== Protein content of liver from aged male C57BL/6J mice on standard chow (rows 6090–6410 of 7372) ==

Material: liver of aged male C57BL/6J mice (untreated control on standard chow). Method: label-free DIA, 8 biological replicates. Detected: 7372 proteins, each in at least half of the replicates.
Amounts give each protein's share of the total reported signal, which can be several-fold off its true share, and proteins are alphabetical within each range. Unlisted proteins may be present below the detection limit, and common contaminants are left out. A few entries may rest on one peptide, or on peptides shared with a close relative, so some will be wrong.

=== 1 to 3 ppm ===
Abcc1 (Multidrug resistance-associated protein 1) [O35379]; Abi3 (ABI gene family member 3) [Q8BYZ1]; Actr5 (Actin-related protein 5) [Q80US4]; Adprm (Manganese-dependent ADP-ribose/CDP-alcohol diphosphatase) [Q99KS6]; Ahr (Aryl hydrocarbon receptor) [P30561]; Aldh3b2/Aldh3b1 (Aldehyde dehydrogenase family 3 member B2) [E9Q3E1]; Alkbh7 (Alpha-ketoglutarate-dependent dioxygenase alkB homolog 7, mitochondrial) [Q9D6Z0]; Alpl (Alkaline phosphatase, tissue-nonspecific isozyme) [P09242]; Ano6 (Anoctamin-6) [Q6P9J9]; Apof (Apolipoprotein F) [Q91V80]; App (Amyloid-beta precursor protein) [P12023]; Arfrp1 (ADP-ribosylation factor-related protein 1) [Q8BXL7]; Arhgef15 (Rho guanine nucleotide exchange factor 15) [Q5FWH6]; Arhgef5 (Rho guanine nucleotide exchange factor 5) [E9Q7D5]; Asap2 (Arf-GAP with SH3 domain, ANK repeat and PH domain-containing protein 2) [Q7SIG6]; Asf1a (Histone chaperone ASF1A) [Q9CQE6]; Atp6ap2 (Renin receptor) [Q9CYN9].
Atrn (Attractin) [Q9WU60]; Bag2 (BAG family molecular chaperone regulator 2) [Q91YN9]; Bfar (Bifunctional apoptosis regulator) [Q8R079]; Bnip2 (BCL2/adenovirus E1B 19 kDa protein-interacting protein 2) [O54940]; Bod1l (Biorientation of chromosomes in cell division protein 1-like 1) [E9Q6J5]; Bok (Bcl-2-related ovarian killer protein) [O35425]; Brat1 (Integrator complex assembly factor BRAT1) [Q8C3R1]; Brk1 (Protein BRICK1) [Q91VR8]; Bscl2 (Seipin) [Q9Z2E9]; C1qa (Complement C1q subcomponent subunit A) [P98086]; C2 (Complement C2) [P21180]; Cactin (Splicing factor Cactin) [Q9CS00]; Camk1d/Camk1 (Calcium/calmodulin-dependent protein kinase type 1D) [Q8BW96]; Caskin2 (Caskin-2) [Q8VHK1]; Ccdc117 (Coiled-coil domain-containing protein 117) [Q6PB51]; Ccdc97 (Coiled-coil domain-containing protein 97) [Q9DBT3]; Ccnt1 (Cyclin-T1) [Q9QWV9].
Cd99l2 (CD99 antigen-like protein 2) [Q8BIF0]; Cdc23 (Cell division cycle protein 23 homolog) [Q8BGZ4]; Cdc27 (Cell division cycle protein 27 homolog) [A2A6Q5]; Cdc42se2 (CDC42 small effector protein 2) [Q8BGH7]; Cep170b (Centrosomal protein of 170 kDa protein B) [Q80U49]; Cep43 (Centrosomal protein 43) [Q66JX5]; Cep55 (Centrosomal protein of 55 kDa) [Q8BT07]; Cfd (Complement factor D) [P03953]; Cilp (Cartilage intermediate layer protein 1) [Q66K08]; Clcn3 (H(+)/Cl(-) exchange transporter 3) [P51791]; Clec14a (C-type lectin domain family 14 member A) [Q8VCP9]; Clk3 (Dual specificity protein kinase CLK3) [O35492]; Cnst (Consortin) [Q8CBC4]; Colec12 (Collectin-12) [Q8K4Q8]; Coq10b (Coenzyme Q-binding protein COQ10 homolog B, mitochondrial) [Q3THF9]; Coro2b (Coronin-2B) [Q8BH44]; Crebbp (Histone lysine acetyltransferase CREBBP) [P45481].
Csnk1g1/Csnk1g3 (Casein kinase I isoform gamma-1) [Q8BTH8]; Ctbp2 (C-terminal-binding protein 2) [P56546]; Ctdnep1 (CTD nuclear envelope phosphatase 1) [Q3TP92]; Ctu1 (Cytoplasmic tRNA 2-thiolation protein 1) [Q99J10]; Cyth1 (Cytohesin-1) [Q9QX11]; Dapk3/Dapk2 (Death-associated protein kinase 3) [O54784]; Dbn1 (Drebrin) [Q9QXS6]; Dcaf6 (DDB1- and CUL4-associated factor 6) [Q9DC22]; Dck (Deoxycytidine kinase) [P43346]; Ddi1 (Protein DDI1 homolog 1) [Q9DAF3]; Dennd2d (DENN domain-containing protein 2D) [Q91VV4]; Dimt1 (Dimethyladenosine transferase) [Q9D0D4]; Dip2a (Disco-interacting protein 2 homolog A) [Q8BWT5]; Dmac2 (Distal membrane-arm assembly complex protein 2) [Q9D7K5]; Dmxl2 (DmX-like protein 2) [Q8BPN8]; Dnmt1 (DNA (cytosine-5)-methyltransferase 1) [P13864]; Dok2 (Docking protein 2) [O70469].
Dph1 (2-(3-amino-3-carboxypropyl)histidine synthase subunit 1) [Q5NCQ5]; Dusp12 (Dual specificity protein phosphatase 12) [Q9D0T2]; Dyrk1a (Dual specificity tyrosine-phosphorylation-regulated kinase 1A) [Q61214]; Ecd (Protein ecdysoneless homolog) [Q9CS74]; Eef2k (Eukaryotic elongation factor 2 kinase) [O08796]; Eif4enif1 (Eukaryotic translation initiation factor 4E transporter) [Q9EST3]; Elmo1 (Engulfment and cell motility protein 1) [Q8BPU7]; Entpd2 (Ectonucleoside triphosphate diphosphohydrolase 2) [O55026]; Epcam (Epithelial cell adhesion molecule) [Q99JW5]; Esf1 (ESF1 homolog) [Q3V1V3]; Etfbkmt (Electron transfer flavoprotein beta subunit lysine methyltransferase) [Q80ZM3]; Fam169b (Protein FAM169B) [Q8CHT6]; Fam20a (Pseudokinase FAM20A) [Q8CID3]; Fam76a (Protein FAM76A) [Q922G2]; Fbxl8 (F-box/LRR-repeat protein 8) [Q8CIG9]; Fbxo9 (F-box only protein 9) [Q8BK06]; Fchsd2 (F-BAR and double SH3 domains protein 2) [Q3USJ8].
Ferry3 (FERRY endosomal RAB5 effector complex subunit 3) [Q91YN0]; Fgfr4 (Fibroblast growth factor receptor 4) [Q03142]; Flt4 (Vascular endothelial growth factor receptor 3) [P35917]; Foxa2 (Hepatocyte nuclear factor 3-beta) [P35583]; Fzd7 (Frizzled-7) [Q61090]; Gatc (Glutamyl-tRNA(Gln) amidotransferase subunit C, mitochondrial) [Q8CBY0]; Gca (Grancalcin) [Q8VC88]; Gimap8 (GTPase IMAP family member 8) [Q75N62]; Gimap9 (GTPase IMAP family member 9) [G3X987]; Gle1 (mRNA export factor GLE1) [Q8R322]; Glrx2 (Glutaredoxin-2, mitochondrial) [Q923X4]; Gmpr (GMP reductase 1) [Q9DCZ1]; Golph3l (Golgi phosphoprotein 3-like) [Q8R088]; Gpatch8 (G patch domain-containing protein 8) [A2A6A1]; Grtp1 (Growth hormone-regulated TBC protein 1) [Q9D3N8]; Heg1 (Protein HEG homolog 1) [E9Q7X6]; Hif1an (Hypoxia-inducible factor 1-alpha inhibitor) [Q8BLR9].
Hopx (Homeodomain-only protein) [Q8R1H0]; Ifitm1 (Interferon-induced transmembrane protein 1) [Q9D103]; Ifnar2 (Interferon alpha/beta receptor 2) [O35664]; Igsf8 (Immunoglobulin superfamily member 8) [Q8R366]; Inpp4a (Inositol polyphosphate-4-phosphatase type I A) [Q9EPW0]; Ints2 (Integrator complex subunit 2) [Q80UK8]; Ip6k1 (Inositol hexakisphosphate kinase 1) [Q6PD10]; Irak1 (Interleukin-1 receptor-associated kinase 1) [Q62406]; Irf2bp1 (Interferon regulatory factor 2-binding protein 1) [Q8R3Y8]; Irf5 (Interferon regulatory factor 5) [P56477]; Isg20l2 (Interferon-stimulated 20 kDa exonuclease-like 2) [Q3U1G5]; Jmjd7 (Bifunctional peptidase and (3S)-lysyl hydroxylase Jmjd7) [P0C872]; Kat7 (Histone acetyltransferase KAT7) [Q5SVQ0]; Kctd21 (BTB/POZ domain-containing protein KCTD21) [Q3URF8]; Kdm1b (Lysine-specific histone demethylase 1B) [Q8CIG3]; Kdm3b (Lysine-specific demethylase 3B) [Q6ZPY7]; Kifap3/Ufl1 (Kinesin-associated protein 3) [P70188].
Klhl40 (Kelch-like protein 40) [Q9D783]; Lbp (Lipopolysaccharide-binding protein) [Q61805]; Lcp2 (Lymphocyte cytosolic protein 2) [Q60787]; Lmcd1 (LIM and cysteine-rich domains protein 1) [Q8VEE1]; Lpl (Lipoprotein lipase) [P11152]; Lrch3 (DISP complex protein LRCH3) [Q8BVU0]; Lrmda (Leucine-rich melanocyte differentiation-associated protein) [Q9D9B4]; Lrp2 (Low-density lipoprotein receptor-related protein 2) [A2ARV4]; Lrrc20 (Leucine-rich repeat-containing protein 20) [Q8CI70]; Lyrm7 (Complex III assembly factor LYRM7) [Q9DA03]; Lysmd3 (LysM and putative peptidoglycan-binding domain-containing protein 3) [Q99LE3]; Map2k7 (Dual specificity mitogen-activated protein kinase kinase 7) [Q8CE90]; Map3k11 (Mitogen-activated protein kinase kinase kinase 11) [Q80XI6]; Map3k4 (Mitogen-activated protein kinase kinase kinase 4) [O08648]; Mapda (N6-Methyl-AMP deaminase) [Q80SY6]; Marf1 (Meiosis regulator and mRNA stability factor 1) [Q8BJ34]; Mars2 (Methionine--tRNA ligase, mitochondrial) [Q499X9].
Maz (Myc-associated zinc finger protein) [P56671]; Mb21d2 (Nucleotidyltransferase MB21D2) [Q8C525]; Mbnl1 (Muscleblind-like protein 1) [Q9JKP5]; Mcm10 (Protein MCM10 homolog) [Q0VBD2]; Me3/Me2 (NADP-dependent malic enzyme, mitochondrial) [Q8BMF3]; Med1 (Mediator of RNA polymerase II transcription subunit 1) [Q925J9]; Med24 (Mediator of RNA polymerase II transcription subunit 24) [Q99K74]; Mef2a/Mef2d (Myocyte-specific enhancer factor 2A) [Q60929]; Mettl1 (tRNA (guanine-N(7)-)-methyltransferase) [Q9Z120]; Mfap4 (Microfibril-associated glycoprotein 4) [Q9D1H9]; Mfsd5 (Molybdate-anion transporter) [Q921Y4]; Mical2 ([F-actin]-monooxygenase MICAL2) [Q8BML1]; Micall2 (MICAL-like protein 2) [Q3TN34]; Mitd1 (MIT domain-containing protein 1) [Q8VDV8]; Mmp9 (Matrix metalloproteinase-9) [P41245]; Mmrn2 (Multimerin-2) [A6H6E2]; Mpp7 (MAGUK p55 subfamily member 7) [Q8BVD5].
Mpv17l (Mpv17-like protein) [Q99MS3]; Mpv17l2 (Mpv17-like protein 2) [Q8VIK2]; Mrc2 (C-type mannose receptor 2) [Q64449]; Mrfap1 (MORF4 family-associated protein 1) [Q9CQL7]; Mrpl42 (Large ribosomal subunit protein mL42) [Q9CPV3]; Mtg1 (Mitochondrial ribosome-associated GTPase 1) [Q8R2R6]; Mthfsd (Methenyltetrahydrofolate synthase domain-containing protein) [Q3URQ7]; Myo10 (Unconventional myosin-X) [F8VQB6]; Myo1f (Unconventional myosin-If) [P70248]; Nab1 (NGFI-A-binding protein 1) [Q61122]; Naip2 (Baculoviral IAP repeat-containing protein 1b) [Q9QUK4]; Nckap1l (Nck-associated protein 1-like) [Q8K1X4]; Ndfip1 (NEDD4 family-interacting protein 1) [Q8R0W6]; Nf2 (Merlin) [P46662]; Nfil3 (Nuclear factor interleukin-3-regulated protein) [O08750]; Ngfr (Tumor necrosis factor receptor superfamily member 16) [Q9Z0W1]; Nip7 (60S ribosome subunit biogenesis protein NIP7 homolog) [Q9CXK8].
Noct (Nocturnin) [O35710]; Nol9 (Polynucleotide 5'-hydroxyl-kinase NOL9) [Q3TZX8]; Nop9 (Nucleolar protein 9) [Q8BMC4]; Nr2f6 (Nuclear receptor subfamily 2 group F member 6) [P43136]; Nrbf2 (Nuclear receptor-binding factor 2) [Q8VCQ3]; Nsd3 (Histone-lysine N-methyltransferase NSD3) [Q6P2L6]; Obscn (Obscurin) [A2AAJ9]; Oit3 (Oncoprotein-induced transcript 3 protein) [Q8R4V5]; P01746 (Ig heavy chain V region 93G7); Parp16 (Protein mono-ADP-ribosyltransferase PARP16) [Q7TMM8]; Pbrm1 (Protein polybromo-1) [Q8BSQ9]; Pbx1 (Pre-B-cell leukemia transcription factor 1) [P41778]; Pcif1 (mRNA (2'-O-methyladenosine-N(6)-)-methyltransferase) [P59114]; Pcolce (Procollagen C-endopeptidase enhancer 1) [Q61398]; Pde4c (3',5'-cyclic-AMP phosphodiesterase 4C) [Q3UEI1]; Pdlim2 (PDZ and LIM domain protein 2) [Q8R1G6]; Pdp1 ([Pyruvate dehydrogenase [acetyl-transferring]]-phosphatase 1, mitochondrial) [Q3UV70].
Phax (Phosphorylated adapter RNA export protein) [Q9JJT9]; Pias1 (E3 SUMO-protein ligase PIAS1) [O88907]; Pkp1 (Plakophilin-1) [P97350]; Pla2g7 (Platelet-activating factor acetylhydrolase) [Q60963]; Plcd1 (1-phosphatidylinositol 4,5-bisphosphate phosphodiesterase delta-1) [Q8R3B1]; Pld1 (Phospholipase D1) [Q9Z280]; Poglut2 (Protein O-glucosyltransferase 2) [Q9JHP7]; Polb (DNA polymerase beta) [Q8K409]; Polg (DNA polymerase subunit gamma-1) [P54099]; Polr1a (DNA-directed RNA polymerase I subunit RPA1) [O35134]; Polr3f (DNA-directed RNA polymerase III subunit RPC6) [Q921X6]; Prkar2b (cAMP-dependent protein kinase type II-beta regulatory subunit) [P31324]; Prkcb (Protein kinase C beta type) [P68404]; Prkcq (Protein kinase C theta type) [Q02111]; Prkdc (DNA-dependent protein kinase catalytic subunit) [P97313]; Psat1 (Phosphoserine aminotransferase) [Q99K85]; Pxdn (Peroxidasin homolog) [Q3UQ28].
Q99KU6 (Bombesin receptor-activated protein C6orf89 homolog); Q9CWU4 (UPF0690 protein C1orf52 homolog); Q9CX25 (Uncharacterized protein C10orf143 homolog); Qsox2 (Sulfhydryl oxidase 2) [Q3TMX7]; R3hcc1 (R3H and coiled-coil domain-containing protein 1) [Q8BSI6]; Rab11fip1 (Rab11 family-interacting protein 1) [Q9D620]; Rab19 (Ras-related protein Rab-19) [P35294]; Rab23 (Ras-related protein Rab-23) [P35288]; Rab34 (Ras-related protein Rab-34) [Q64008]; Rassf6 (Ras association domain-containing protein 6) [Q80UQ2]; Rb1cc1 (RB1-inducible coiled-coil protein 1) [Q9ESK9]; Rbfa (Putative ribosome-binding factor A, mitochondrial) [Q6P3B9]; Rbm28 (RNA-binding protein 28) [Q8CGC6]; Rbm45 (RNA-binding protein 45) [Q8BHN5]; Rc3h1 (Roquin-1) [Q4VGL6]; Rcbtb2 (RCC1 and BTB domain-containing protein 2) [Q99LJ7]; Rce1 (CAAX prenyl protease 2) [P57791].
Rcl1 (RNA 3'-terminal phosphate cyclase-like protein) [Q9JJT0]; Repin1 (DNA-binding protein REPIN1) [Q5U4E2]; Ripk3 (Receptor-interacting serine/threonine-protein kinase 3) [Q9QZL0]; Ripor1 (Rho family-interacting cell polarization regulator 1) [Q68FE6]; Rit1 (GTP-binding protein Rit1) [P70426]; Rlig1 (RNA ligase 1) [Q8BHN7]; Robo1 (Roundabout homolog 1) [O89026]; Rps6ka5 (Ribosomal protein S6 kinase alpha-5) [Q8C050]; Rrp15 (RRP15-like protein) [Q9CYX7]; Rsl24d1 (Probable ribosome biogenesis protein RLP24) [Q99L28]; Rtp4 (Receptor-transporting protein 4) [Q9ER80]; Runx1t1 (Protein CBFA2T1) [Q61909]; Scaf1 (Splicing factor, arginine/serine-rich 19) [Q5U4C3]; Sde2 (Splicing regulator SDE2) [Q8K1J5]; Selenoi (Ethanolaminephosphotransferase 1) [Q80TA1]; Sema4a (Semaphorin-4A) [Q62178]; Sema4b (Semaphorin-4B) [Q62179].
Senp7 (Sentrin-specific protease 7) [Q8BUH8]; Serinc3 (Serine incorporator 3) [Q9QZI9]; Setd1a (Histone-lysine N-methyltransferase SETD1A) [E9PYH6]; Setd2 (Histone-lysine N-methyltransferase SETD2) [E9Q5F9]; Setd7 (Histone-lysine N-methyltransferase SETD7) [Q8VHL1]; Sft2d1 (Vesicle transport protein SFT2A) [Q5SSN7]; Sh3bp1 (SH3 domain-binding protein 1) [P55194]; Sh3pxd2a (SH3 and PX domain-containing protein 2A) [O89032]; Sharpin (Sharpin) [Q91WA6]; Sik1 (Serine/threonine-protein kinase SIK1) [Q60670]; Sike1 (Suppressor of IKBKE 1) [Q9CPR7]; Slc12a9 (Solute carrier family 12 member 9) [Q99MR3]; Slc35g1 (Solute carrier family 35 member G1) [Q8BY79]; Slc38a10 (Solute carrier family 38 member 10) [Q5I012]; Slc40a1 (Ferroportin) [Q9JHI9]; Slc6a9 (Sodium- and chloride-dependent glycine transporter 1) [P28571]; Slfn5 (Schlafen family member 5) [Q8CBA2].
Slu7 (Pre-mRNA-splicing factor SLU7) [Q8BHJ9]; Slx9 (Ribosome biogenesis protein SLX9 homolog) [P58468]; Smad3 (Mothers against decapentaplegic homolog 3) [Q8BUN5]; Smg1 (Serine/threonine-protein kinase SMG1) [Q8BKX6]; Snx33 (Sorting nexin-33) [Q4VAA7]; Sort1 (Sortilin) [Q6PHU5]; Spin1 (Spindlin-1) [Q61142]; Spon2 (Spondin-2) [Q8BMS2]; Steep1 (STING ER exit protein) [Q8VDP2]; Stk11 (Serine/threonine-protein kinase STK11) [Q9WTK7]; Ston1 (Stonin-1) [Q8CDJ8]; Ston2 (Stonin-2) [Q8BZ60]; Sun1 (SUN domain-containing protein 1) [Q9D666]; Szt2 (KICSTOR complex protein SZT2) [A2A9C3]; Taf6 (Transcription initiation factor TFIID subunit 6) [Q62311]; Tasor (Protein TASOR) [Q69ZR9]; Tbc1d9/Tbc1d9b (TBC1 domain family member 9) [Q3UYK3].
Telo2 (Telomere length regulation protein TEL2 homolog) [Q9DC40]; Tfe3/Tfeb (Transcription factor E3) [Q64092]; Thsd1 (Thrombospondin type-1 domain-containing protein 1) [Q9JM61]; Tlr3 (Toll-like receptor 3) [Q99MB1]; Tma16 (Translation machinery-associated protein 16) [Q9CR02]; Tmcc3 (Transmembrane and coiled-coil domain protein 3) [Q8R310]; Tmem104 (Transmembrane protein 104) [Q3TB48]; Tmem263 (Transmembrane protein 263) [Q9DAM7]; Tmem59 (Transmembrane protein 59) [Q9QY73]; Tmem87a (Transmembrane protein 87A) [Q8BXN9]; Tmub2 (Transmembrane and ubiquitin-like domain-containing protein 2) [Q3V209]; Trim65 (E3 ubiquitin-protein ligase TRIM65) [Q8BFW4]; Trmt11 (tRNA (guanine(10)-N(2))-methyltransferase TRMT11) [Q9CWH5]; Trmt61a (tRNA (adenine(58)-N(1))-methyltransferase catalytic subunit TRMT61A) [Q80XC2]; Trrap (Transformation/transcription domain-associated protein) [Q80YV3]; Tsc22d4 (TSC22 domain family protein 4) [Q9EQN3]; Tspan8 (Tetraspanin-8) [Q8R3G9].
Tsr3 (18S rRNA aminocarboxypropyltransferase) [Q5HZH2]; Ttc9c (Tetratricopeptide repeat protein 9C) [Q810A3]; Ttpal (Alpha-tocopherol transfer protein-like) [Q9D3D0]; Twnk (Twinkle mtDNA helicase) [Q8CIW5]; Ubr7 (Putative E3 ubiquitin-protein ligase UBR7) [Q8BU04]; Uhrf2 (E3 ubiquitin-protein ligase UHRF2) [Q7TMI3]; Urb1 (Nucleolar pre-ribosomal-associated protein 1) [Q571H0]; Usp3 (Ubiquitin carboxyl-terminal hydrolase 3) [Q91W36]; Virma (Protein virilizer homolog) [A2AIV2]; Vps37b (Vacuolar protein sorting-associated protein 37B) [Q8R0J7]; Vps54 (Vacuolar protein sorting-associated protein 54) [Q5SPW0]; Vps72 (Vacuolar protein sorting-associated protein 72 homolog) [Q62481]; Wac (WW domain-containing adapter protein with coiled-coil) [Q924H7]; Wdfy2 (WD repeat and FYVE domain-containing protein 2) [Q8BUB4]; Wdhd1 (WD repeat and HMG-box DNA-binding protein 1) [P59328]; Wdr24 (GATOR2 complex protein WDR24) [Q8CFJ9]; Wdr37 (WD repeat-containing protein 37) [Q8CBE3].
Wdr46 (WD repeat-containing protein 46) [Q9Z0H1]; Wdr59 (GATOR2 complex protein WDR59) [Q8C0M0]; Whamm (WASP homolog-associated protein with actin, membranes and microtubules) [Q571B6]; Xaf1 (XIAP-associated factor 1) [Q5NBU8]; Zbtb7b (Zinc finger and BTB domain-containing protein 7B) [Q64321]; Zcchc17 (Zinc finger CCHC domain-containing protein 17) [Q9ESX4]; Zdhhc17 (Palmitoyltransferase ZDHHC17) [Q80TN5]; Zfand3 (AN1-type zinc finger protein 3) [Q497H0]; Zfpm1 (Zinc finger protein ZFPM1) [O35615]; Zfyve16 (Zinc finger FYVE domain-containing protein 16) [Q80U44]; Zgpat (Zinc finger CCCH-type with G patch domain-containing protein) [Q8VDM1]; Zhx1 (Zinc fingers and homeoboxes protein 1) [P70121]; Zmynd11 (Zinc finger MYND domain-containing protein 11) [Q8R5C8]; Znf148 (Zinc finger protein 148) [Q61624]; Znf281 (Zinc finger protein 281) [Q99LI5].